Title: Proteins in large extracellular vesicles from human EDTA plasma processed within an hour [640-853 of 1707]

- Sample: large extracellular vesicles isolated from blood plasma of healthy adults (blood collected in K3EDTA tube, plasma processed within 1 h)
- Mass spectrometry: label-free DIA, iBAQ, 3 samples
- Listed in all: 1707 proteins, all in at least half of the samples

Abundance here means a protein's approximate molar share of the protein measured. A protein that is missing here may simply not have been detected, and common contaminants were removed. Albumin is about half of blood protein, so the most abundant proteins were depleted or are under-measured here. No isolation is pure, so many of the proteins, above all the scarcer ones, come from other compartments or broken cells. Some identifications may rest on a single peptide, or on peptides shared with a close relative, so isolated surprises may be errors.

640. P2RX1 (P2X purinoceptor 1) [P51575]; 36 ppm, annotated in: cell membrane
641. RALA (Ras-related protein Ral-A) [P11233]; 36 ppm, annotated in: cell membrane and cleavage furrow
642. TREML1 (Trem-like transcript 1 protein) [Q86YW5]; 36 ppm, annotated in: cell membrane and cytoplasm
643. PDAP1 (28 kDa heat- and acid-stable phosphoprotein) [Q13442]; 36 ppm
644. DAAM1 (Disheveled-associated activator of morphogenesis 1) [Q9Y4D1]; 36 ppm, annotated in: cytoplasm and cytoskeleton
645. PABPC1 (Polyadenylate-binding protein 1) [P11940]; 36 ppm, annotated in: cytoplasm and stress granule
646. FHL1 (Four and a half LIM domains protein 1) [Q13642]; 36 ppm, annotated in: cytoplasm and nucleus
647. TGM2 (Protein-glutamine gamma-glutamyltransferase 2) [P21980]; 36 ppm, annotated in: cytoplasm and cytosol
648. H4C1 (Histone H4) [P62805]; 36 ppm, annotated in: nucleus and chromosome
649. CCT2 (T-complex protein 1 subunit beta) [P78371]; 36 ppm, annotated in: cytoplasm
650. PRAF2 (PRA1 family protein 2) [O60831]; 36 ppm, annotated in: endosome membrane
651. PSMC5 (26S proteasome regulatory subunit 8) [P62195]; 36 ppm, annotated in: cytoplasm and nucleus
652. DNAJB11 (DnaJ homolog subfamily B member 11) [Q9UBS4]; 35 ppm, annotated in: endoplasmic reticulum
653. AIDA (Axin interactor, dorsalization-associated protein) [Q96BJ3]; 35 ppm
654. PTPN6 (Tyrosine-protein phosphatase non-receptor type 6) [P29350]; 35 ppm, annotated in: cytoplasm and nucleus
655. EIF4E (Eukaryotic translation initiation factor 4E) [P06730]; 35 ppm, annotated in: cytoplasm and p-body
656. HSD17B4 (Peroxisomal multifunctional enzyme type 2) [P51659]; 35 ppm, annotated in: peroxisome
657. CAPNS2 (Calpain small subunit 2) [Q96L46]; 35 ppm, annotated in: cytoplasm and cell membrane
658. CLEC3B (Tetranectin) [P05452]; 34 ppm, annotated in: secreted
659. PACSIN2 (Protein kinase C and casein kinase substrate in neurons protein 2) [Q9UNF0]; 34 ppm, annotated in: cytoplasm and cytoskeleton
660. S100A8 (Protein S100-A8) [P05109]; 34 ppm, annotated in: secreted and cytoplasm
661. ASAH1 (Acid ceramidase) [Q13510]; 34 ppm, annotated in: lysosome and secreted
662. SSR4 (Translocon-associated protein subunit delta) [P51571]; 34 ppm, annotated in: endoplasmic reticulum
663. PSMB3 (Proteasome subunit beta type-3) [P49720]; 33 ppm, annotated in: cytoplasm and nucleus
664. TST (Thiosulfate sulfurtransferase) [Q16762]; 33 ppm, annotated in: mitochondrion
665. CYFIP1 (Cytoplasmic FMR1-interacting protein 1) [Q7L576]; 33 ppm, annotated in: cytoplasm and perinuclear region
666. CERS2 (Ceramide synthase 2) [Q96G23]; 33 ppm, annotated in: endoplasmic reticulum
667. IGHD (Immunoglobulin heavy constant delta) [P01880]; 33 ppm, annotated in: secreted and cell membrane
668. TMT1A (Thiol S-methyltransferase TMT1A) [Q9H8H3]; 33 ppm, annotated in: lipid droplet and endoplasmic reticulum
669. WIPF1 (WAS/WASL-interacting protein family member 1) [O43516]; 33 ppm, annotated in: cytoplasmic vesicle and cytoplasm
670. UBAC1 (Ubiquitin-associated domain-containing protein 1) [Q9BSL1]; 33 ppm, annotated in: cytoplasm
671. PPP1R14A (Protein phosphatase 1 regulatory subunit 14A) [Q96A00]; 32 ppm, annotated in: cytoplasm
672. NEDD8 (Ubiquitin-like protein NEDD8) [Q15843]; 32 ppm, annotated in: nucleus
673. CDC37 (Hsp90 co-chaperone Cdc37) [Q16543]; 32 ppm, annotated in: cytoplasm
674. TMEM30A (Cell cycle control protein 50A) [Q9NV96]; 32 ppm, annotated in: membrane and cell membrane
675. TXNL1 (Thioredoxin-like protein 1) [O43396]; 32 ppm, annotated in: cytoplasm and nucleus
676. ARRB1 (Beta-arrestin-1) [P49407]; 32 ppm, annotated in: cytoplasm and nucleus
677. PA2G4 (Proliferation-associated protein 2G4) [Q9UQ80]; 31 ppm, annotated in: cytoplasm and nucleus
678. PI4K2A (Phosphatidylinositol 4-kinase type 2-alpha) [Q9BTU6]; 31 ppm, annotated in: Golgi and membrane raft
679. IGHV3OR15-7 (Immunoglobulin heavy variable 3/OR15-7 (pseudogene)) [A0A075B7D8]; 31 ppm
680. NDUFB4 (NADH dehydrogenase [ubiquinone] 1 beta subcomplex subunit 4) [O95168]; 31 ppm, annotated in: mitochondrion
681. MAPRE1 (Microtubule-associated protein RP/EB family member 1) [Q15691]; 31 ppm, annotated in: cytoplasm and cytoskeleton
682. PDGFB (Platelet-derived growth factor subunit B) [P01127]; 31 ppm, annotated in: secreted
683. PDE9A (High affinity cGMP-specific 3',5'-cyclic phosphodiesterase 9A) [O76083]; 31 ppm, annotated in: cell projection and ruffle membrane
684. SLC44A2 (Choline transporter-like protein 2) [Q8IWA5]; 31 ppm, annotated in: cell membrane and mitochondrion
685. DDB1 (DNA damage-binding protein 1) [Q16531]; 30 ppm, annotated in: cytoplasm and nucleus
686. ARHGAP18 (Rho GTPase-activating protein 18) [Q8N392]; 30 ppm, annotated in: cytoplasm
687. PFKP (ATP-dependent 6-phosphofructokinase, platelet type) [Q01813]; 30 ppm, annotated in: cytoplasm
688. IGHV5-10-1 (Immunoglobulin heavy variable 5-10-1) [A0A0J9YXX1]; 30 ppm, annotated in: secreted and cell membrane
689. GSR (Glutathione reductase, mitochondrial) [P00390]; 30 ppm, annotated in: mitochondrion and cytoplasm
690. RAB21 (Ras-related protein Rab-21) [Q9UL25]; 30 ppm, annotated in: endoplasmic reticulum and Golgi
691. SEPTIN2 (Septin-2) [Q15019]; 30 ppm, annotated in: cytoplasm and cytoskeleton
692. SEPTIN11 (Septin-11) [Q9NVA2]; 30 ppm, annotated in: cytoplasm and cytoskeleton
693. GPX3 (Glutathione peroxidase 3) [P22352]; 30 ppm, annotated in: secreted
694. RAB18 (Ras-related protein Rab-18) [Q9NP72]; 30 ppm, annotated in: endoplasmic reticulum and Golgi
695. ATP5IF1 (ATPase inhibitor, mitochondrial) [Q9UII2]; 30 ppm, annotated in: mitochondrion
696. PRNP (Major prion protein) [P04156]; 29 ppm, annotated in: cell membrane and Golgi
697. C5 (Complement C5) [P01031]; 29 ppm, annotated in: secreted and target cell membrane
698. HABP2 (Factor VII-activating protease) [Q14520]; 29 ppm, annotated in: secreted
699. ST3GAL6 (Type 2 lactosamine alpha-2,3-sialyltransferase) [Q9Y274]; 29 ppm, annotated in: Golgi
700. CD63 (CD63 antigen) [P08962]; 29 ppm, annotated in: cell membrane and lysosome
701. PRDX5 (Peroxiredoxin-5, mitochondrial) [P30044]; 29 ppm, annotated in: mitochondrion and cytoplasm
702. RGS19 (Regulator of G-protein signaling 19) [P49795]; 29 ppm, annotated in: membrane
703. TMEM63A (Mechanosensitive cation channel TMEM63A) [O94886]; 29 ppm, annotated in: lysosome and early endosome membrane
704. PSMD2 (26S proteasome non-ATPase regulatory subunit 2) [Q13200]; 29 ppm
705. DDI2 (Protein DDI1 homolog 2) [Q5TDH0]; 29 ppm, annotated in: cytoplasm and cytosol
706. PPP1CA (Serine/threonine-protein phosphatase PP1-alpha catalytic subunit) [P62136]; 29 ppm, annotated in: cytoplasm and nucleus
707. LAMP2 (Lysosome-associated membrane glycoprotein 2) [P13473]; 29 ppm, annotated in: lysosome and endosome membrane
708. APOC1 (Apolipoprotein C-I) [P02654]; 29 ppm, annotated in: secreted
709. SULT1A1 (Sulfotransferase 1A1) [P50225]; 29 ppm, annotated in: cytoplasm
710. SLC25A3 (Solute carrier family 25 member 3) [Q00325]; 29 ppm, annotated in: mitochondrion
711. IGHV3-38 (Probable non-functional immunoglobulin heavy variable 3-38) [A0A0C4DH36]; 28 ppm, annotated in: secreted and cell membrane
712. ABCG2 (Broad substrate specificity ATP-binding cassette transporter ABCG2) [Q9UNQ0]; 28 ppm, annotated in: cell membrane and apical cell membrane
713. ACP1 (Low molecular weight phosphotyrosine protein phosphatase) [P24666]; 28 ppm, annotated in: cytoplasm
714. TIMP1 (Metalloproteinase inhibitor 1) [P01033]; 28 ppm, annotated in: secreted
715. RAB32 (Ras-related protein Rab-32) [Q13637]; 28 ppm, annotated in: mitochondrion and cytoplasmic vesicle
716. CFHR2 (Complement factor H-related protein 2) [P36980]; 28 ppm, annotated in: secreted
717. ACTN2 (Alpha-actinin-2) [P35609]; 28 ppm, annotated in: cytoplasm and myofibril
718. TFG (Protein TFG) [Q92734]; 28 ppm, annotated in: endoplasmic reticulum
719. CTSA (Lysosomal protective protein) [P10619]; 27 ppm, annotated in: lysosome
720. TMEM43 (Transmembrane protein 43) [Q9BTV4]; 27 ppm, annotated in: endoplasmic reticulum and nucleus
721. AKR7A2 (Aflatoxin B1 aldehyde reductase member 2) [O43488]; 27 ppm, annotated in: mitochondrion and Golgi
722. TYMP (Thymidine phosphorylase) [P19971]; 27 ppm
723. ANXA4 (Annexin A4) [P09525]; 27 ppm, annotated in: zymogen granule membrane
724. KIF2A (Kinesin-like protein KIF2A) [O00139]; 26 ppm, annotated in: cytoplasm and cytoskeleton
725. SEC11A (Signal peptidase complex catalytic subunit SEC11A) [P67812]; 26 ppm, annotated in: endoplasmic reticulum
726. C7 (Complement component C7) [P10643]; 26 ppm, annotated in: secreted and target cell membrane
727. MAPK1 (Mitogen-activated protein kinase 1) [P28482]; 26 ppm, annotated in: cytoplasm and cytoskeleton
728. DTD1 (D-aminoacyl-tRNA deacylase 1) [Q8TEA8]; 26 ppm, annotated in: nucleus and cytoplasm
729. TAOK3 (Serine/threonine-protein kinase TAO3) [Q9H2K8]; 26 ppm, annotated in: cytoplasm and cell membrane
730. CPN2 (Carboxypeptidase N subunit 2) [P22792]; 26 ppm, annotated in: secreted
731. ROCK2 (Rho-associated protein kinase 2) [O75116]; 26 ppm, annotated in: cytoplasm and cell membrane
732. IGLL1 (Immunoglobulin lambda-like polypeptide 1) [P15814]; 26 ppm, annotated in: endoplasmic reticulum and secreted
733. COPS6 (COP9 signalosome complex subunit 6) [Q7L5N1]; 25 ppm, annotated in: nucleus and cytoplasm
734. TMED2 (Transmembrane emp24 domain-containing protein 2) [Q15363]; 25 ppm, annotated in: cytoplasmic vesicle membrane and cytoplasmic vesicle
735. OSTF1 (Osteoclast-stimulating factor 1) [Q92882]; 25 ppm, annotated in: cytoplasm
736. CLDN3 (Claudin-3) [O15551]; 25 ppm, annotated in: cell junction and tight junction
737. MBLAC2 (Acyl-coenzyme A thioesterase MBLAC2) [Q68D91]; 25 ppm, annotated in: endoplasmic reticulum and cell membrane
738. HNRNPK (Heterogeneous nuclear ribonucleoprotein K) [P61978]; 25 ppm, annotated in: cytoplasm and nucleus
739. AZU1 (Azurocidin) [P20160]; 25 ppm, annotated in: cytoplasmic granule membrane
740. EEF1B2 (Elongation factor 1-beta) [P24534]; 25 ppm
741. SERPINB6 (Serpin B6) [P35237]; 25 ppm, annotated in: cytoplasm
742. RENBP (N-acylglucosamine 2-epimerase) [P51606]; 25 ppm
743. MIF (Macrophage migration inhibitory factor) [P14174]; 25 ppm, annotated in: secreted and cytoplasm
744. CNP (2',3'-cyclic-nucleotide 3'-phosphodiesterase) [P09543]; 25 ppm, annotated in: membrane and melanosome
745. ETFB (Electron transfer flavoprotein subunit beta) [P38117]; 24 ppm, annotated in: mitochondrion
746. UQCRFS1 (Cytochrome b-c1 complex subunit Rieske, mitochondrial) [P47985]; 24 ppm, annotated in: mitochondrion
747. ARG1 (Arginase-1) [P05089]; 24 ppm, annotated in: cytoplasm and cytoplasmic granule
748. ANXA6 (Annexin A6) [P08133]; 24 ppm, annotated in: cytoplasm and melanosome
749. IGHV3-73 (Immunoglobulin heavy variable 3-73) [A0A0B4J1V6]; 24 ppm, annotated in: secreted and cell membrane
750. NUTF2 (Nuclear transport factor 2) [P61970]; 24 ppm, annotated in: cytoplasm and cytosol
751. IQGAP2 (Ras GTPase-activating-like protein IQGAP2) [Q13576]; 24 ppm
752. SERPINB8 (Serpin B8) [P50452]; 23 ppm, annotated in: cytoplasm
753. TPP1 (Tripeptidyl-peptidase 1) [O14773]; 23 ppm, annotated in: lysosome and melanosome
754. GABARAPL2 (Gamma-aminobutyric acid receptor-associated protein-like 2) [P60520]; 23 ppm, annotated in: cytoplasmic vesicle and autophagosome
755. RHEB (GTP-binding protein Rheb) [Q15382]; 23 ppm, annotated in: endomembrane system and lysosome
756. PPP2R1A (Serine/threonine-protein phosphatase 2A 65 kDa regulatory subunit A alpha isoform) [P30153]; 23 ppm, annotated in: cytoplasm and nucleus
757. GANAB (Neutral alpha-glucosidase AB) [Q14697]; 23 ppm, annotated in: endoplasmic reticulum and Golgi
758. PSMD14 (26S proteasome non-ATPase regulatory subunit 14) [O00487]; 23 ppm
759. PPP1R3E (Protein phosphatase 1 regulatory subunit 3E) [Q9H7J1]; 23 ppm
760. HK1 (Hexokinase-1) [P19367]; 23 ppm, annotated in: mitochondrion and cytoplasm
761. LGALSL (Galectin-related protein) [Q3ZCW2]; 23 ppm
762. VAMP7 (Vesicle-associated membrane protein 7) [P51809]; 23 ppm, annotated in: cytoplasmic vesicle and secretory vesicle membrane
763. ANO6 (Anoctamin-6) [Q4KMQ2]; 23 ppm, annotated in: cell membrane
764. ECH1 (Delta(3,5)-Delta(2,4)-dienoyl-CoA isomerase, mitochondrial) [Q13011]; 23 ppm, annotated in: mitochondrion and peroxisome
765. EFNB1 (Ephrin-B1) [P98172]; 23 ppm, annotated in: cell membrane and membrane raft
766. ICAM3 (Intercellular adhesion molecule 3) [P32942]; 23 ppm, annotated in: membrane
767. PSMD9 (26S proteasome non-ATPase regulatory subunit 9) [O00233]; 23 ppm
768. PDLIM7 (PDZ and LIM domain protein 7) [Q9NR12]; 23 ppm, annotated in: cytoplasm and cytoskeleton
769. ESYT1 (Extended synaptotagmin-1) [Q9BSJ8]; 23 ppm, annotated in: endoplasmic reticulum and cell membrane
770. SUSD1 (Sushi domain-containing protein 1) [Q6UWL2]; 23 ppm, annotated in: membrane
771. CORO1B (Coronin-1B) [Q9BR76]; 23 ppm, annotated in: cytoplasm and cytoskeleton
772. IGHV5-51 (Immunoglobulin heavy variable 5-51) [A0A0C4DH38]; 23 ppm, annotated in: secreted and cell membrane
773. HADH (Hydroxyacyl-coenzyme A dehydrogenase, mitochondrial) [Q16836]; 23 ppm, annotated in: mitochondrion
774. ITGB2 (Integrin beta-2) [P05107]; 22 ppm, annotated in: cell membrane and membrane raft
775. CASP3 (Caspase-3) [P42574]; 22 ppm, annotated in: cytoplasm
776. APRT (Adenine phosphoribosyltransferase) [P07741]; 22 ppm, annotated in: cytoplasm
777. NCSTN (Nicastrin) [Q92542]; 22 ppm, annotated in: membrane and cytoplasmic vesicle membrane
778. CLDN5 (Claudin-5) [O00501]; 22 ppm, annotated in: cell junction and tight junction
779. APMAP (Adipocyte plasma membrane-associated protein) [Q9HDC9]; 22 ppm, annotated in: membrane
780. NID1 (Nidogen-1) [P14543]; 22 ppm, annotated in: secreted and extracellular space
781. WASF2 (Actin-binding protein WASF2) [Q9Y6W5]; 22 ppm, annotated in: cytoplasm and cytoskeleton
782. SSR1 (Translocon-associated protein subunit alpha) [P43307]; 22 ppm, annotated in: endoplasmic reticulum
783. SAR1A (Small COPII coat GTPase SAR1A) [Q9NR31]; 22 ppm, annotated in: endoplasmic reticulum and Golgi
784. PSMD13 (26S proteasome non-ATPase regulatory subunit 13) [Q9UNM6]; 22 ppm
785. PRKACB (cAMP-dependent protein kinase catalytic subunit beta) [P22694]; 22 ppm, annotated in: cytoplasm and cell membrane
786. RPS15 (Small ribosomal subunit protein uS19) [P62841]; 22 ppm, annotated in: cytoplasm
787. PTPRC (Receptor-type tyrosine-protein phosphatase C) [P08575]; 22 ppm, annotated in: cell membrane and membrane raft
788. RPL29 (Large ribosomal subunit protein eL29) [P47914]; 21 ppm, annotated in: cytoplasm
789. ARF6 (ADP-ribosylation factor 6) [P62330]; 21 ppm, annotated in: cytoplasm and cytosol
790. NAPA (Alpha-soluble NSF attachment protein) [P54920]; 21 ppm, annotated in: cell membrane
791. COPS3 (COP9 signalosome complex subunit 3) [Q9UNS2]; 21 ppm, annotated in: cytoplasm and nucleus
792. C5AR1 (C5a anaphylatoxin chemotactic receptor 1) [P21730]; 21 ppm, annotated in: cell membrane and cytoplasmic vesicle
793. NDUFS5 (NADH dehydrogenase [ubiquinone] iron-sulfur protein 5) [O43920]; 21 ppm, annotated in: mitochondrion
794. PDE5A (cGMP-specific 3',5'-cyclic phosphodiesterase) [O76074]; 21 ppm
795. CR1 (Complement receptor type 1) [P17927]; 21 ppm, annotated in: membrane
796. GCLM (Glutamate--cysteine ligase regulatory subunit) [P48507]; 21 ppm
797. SELL (L-selectin) [P14151]; 21 ppm, annotated in: cell membrane
798. GMFG (Glia maturation factor gamma) [O60234]; 20 ppm
799. CCT4 (T-complex protein 1 subunit delta) [P50991]; 20 ppm, annotated in: cytoplasm and melanosome
800. STK24 (Serine/threonine-protein kinase 24) [Q9Y6E0]; 20 ppm, annotated in: cytoplasm and nucleus
801. SLC44A1 (Choline transporter-like protein 1) [Q8WWI5]; 20 ppm, annotated in: cell membrane and mitochondrion
802. SMAD9 (Mothers against decapentaplegic homolog 9) [O15198]; 20 ppm, annotated in: cytoplasm and nucleus
803. ACP2 (Lysosomal acid phosphatase) [P11117]; 20 ppm, annotated in: lysosome
804. ATIC (Bifunctional purine biosynthesis protein ATIC) [P31939]; 20 ppm, annotated in: cytoplasm and cytosol
805. CACNG6 (Voltage-dependent calcium channel gamma-6 subunit) [Q9BXT2]; 20 ppm, annotated in: cell membrane
806. NPTN (Neuroplastin) [Q9Y639]; 20 ppm, annotated in: cell membrane and postsynaptic density
807. GSS (Glutathione synthetase) [P48637]; 20 ppm
808. ATP6V0A1 (V-type proton ATPase 116 kDa subunit a 1) [Q93050]; 20 ppm, annotated in: cytoplasmic vesicle and clathrin-coated vesicle membrane
809. STEAP3 (Metalloreductase STEAP3) [Q658P3]; 20 ppm, annotated in: endosome membrane
810. CSK (Tyrosine-protein kinase CSK) [P41240]; 20 ppm, annotated in: cytoplasm and cell membrane
811. PSMB9 (Proteasome subunit beta type-9) [P28065]; 20 ppm, annotated in: cytoplasm and nucleus
812. DPYSL2 (Dihydropyrimidinase-related protein 2) [Q16555]; 20 ppm, annotated in: cytoplasm and cytosol
813. CCT5 (T-complex protein 1 subunit epsilon) [P48643]; 19 ppm, annotated in: cytoplasm and cytoskeleton
814. ACTR1B (Beta-centractin) [P42025]; 19 ppm, annotated in: cytoplasm and cytoskeleton
815. CAPNS1 (Calpain small subunit 1) [P04632]; 19 ppm, annotated in: cytoplasm and cell membrane
816. PYGL (Glycogen phosphorylase, liver form) [P06737]; 19 ppm, annotated in: cytoplasm and cytosol
817. PSMD12 (26S proteasome non-ATPase regulatory subunit 12) [O00232]; 19 ppm
818. CFHR5 (Complement factor H-related protein 5) [Q9BXR6]; 19 ppm, annotated in: secreted
819. TXNDC5 (Thioredoxin domain-containing protein 5) [Q8NBS9]; 19 ppm, annotated in: endoplasmic reticulum
820. IGKV1D-16 (Immunoglobulin kappa variable 1D-16) [P01601]; 19 ppm, annotated in: secreted and cell membrane
821. RAD23B (UV excision repair protein RAD23 homolog B) [P54727]; 19 ppm, annotated in: nucleus and cytoplasm
822. LCP2 (Lymphocyte cytosolic protein 2) [Q13094]; 19 ppm, annotated in: cytoplasm
823. CD2AP (CD2-associated protein) [Q9Y5K6]; 19 ppm, annotated in: cytoplasm and cytoskeleton
824. SLC16A1 (Monocarboxylate transporter 1) [P53985]; 19 ppm, annotated in: cell membrane and basolateral cell membrane
825. TBXA2R (Thromboxane A2 receptor) [P21731]; 19 ppm, annotated in: cell membrane
826. SYPL1 (Synaptophysin-like protein 1) [Q16563]; 19 ppm, annotated in: cytoplasmic vesicle membrane and melanosome
827. SSR3 (Translocon-associated protein subunit gamma) [Q9UNL2]; 19 ppm, annotated in: endoplasmic reticulum
828. GMPR2 (GMP reductase 2) [Q9P2T1]; 18 ppm
829. PHB1 (Prohibitin 1) [P35232]; 18 ppm, annotated in: mitochondrion and nucleus
830. ITIH3 (Inter-alpha-trypsin inhibitor heavy chain H3) [Q06033]; 18 ppm, annotated in: secreted
831. FBLN1 (Fibulin-1) [P23142]; 18 ppm, annotated in: secreted and extracellular space
832. NAGS (N-acetylglutamate synthase, mitochondrial) [Q8N159]; 18 ppm, annotated in: mitochondrion
833. ATP2A2 (Sarcoplasmic/endoplasmic reticulum calcium ATPase 2) [P16615]; 18 ppm, annotated in: endoplasmic reticulum and sarcoplasmic reticulum membrane
834. LUM (Lumican) [P51884]; 18 ppm, annotated in: secreted and extracellular space
835. PSMC6 (26S proteasome regulatory subunit 10B) [P62333]; 18 ppm, annotated in: cytoplasm and nucleus
836. PRDX3 (Thioredoxin-dependent peroxide reductase, mitochondrial) [P30048]; 18 ppm, annotated in: mitochondrion and cytoplasm
837. RAB4A (Ras-related protein Rab-4A) [P20338]; 18 ppm, annotated in: membrane and cytoplasm
838. PHB2 (Prohibitin-2) [Q99623]; 18 ppm, annotated in: mitochondrion and cytoplasm
839. CTSC (Dipeptidyl peptidase 1) [P53634]; 18 ppm, annotated in: lysosome
840. PRDX4 (Peroxiredoxin-4) [Q13162]; 18 ppm, annotated in: cytoplasm and endoplasmic reticulum
841. COPS2 (COP9 signalosome complex subunit 2) [P61201]; 18 ppm, annotated in: cytoplasm and nucleus
842. HEBP1 (Heme-binding protein 1) [Q9NRV9]; 18 ppm, annotated in: cytoplasm
843. SLC30A1 (Proton-coupled zinc antiporter SLC30A1) [Q9Y6M5]; 18 ppm, annotated in: cell membrane and basolateral cell membrane
844. IGKV6D-21 (Immunoglobulin kappa variable 6D-21) [A0A0A0MT36]; 18 ppm, annotated in: secreted and cell membrane
845. DOK2 (Docking protein 2) [O60496]; 18 ppm
846. PLEKHO2 (Pleckstrin homology domain-containing family O member 2) [Q8TD55]; 17 ppm
847. ATP5PB (ATP synthase peripheral stalk subunit b, mitochondrial) [P24539]; 17 ppm, annotated in: mitochondrion
848. PSMD5 (26S proteasome non-ATPase regulatory subunit 5) [Q16401]; 17 ppm
849. MAPKAPK2 (MAP kinase-activated protein kinase 2) [P49137]; 17 ppm, annotated in: cytoplasm and nucleus
850. ANG (Angiogenin) [P03950]; 17 ppm, annotated in: secreted and nucleus
851. DCTN1 (Dynactin subunit 1) [Q14203]; 17 ppm, annotated in: cytoplasm and cytoskeleton
852. SCAMP3 (Secretory carrier-associated membrane protein 3) [O14828]; 17 ppm, annotated in: membrane
853. NUDT5 (ADP-sugar pyrophosphatase) [Q9UKK9]; 17 ppm, annotated in: nucleus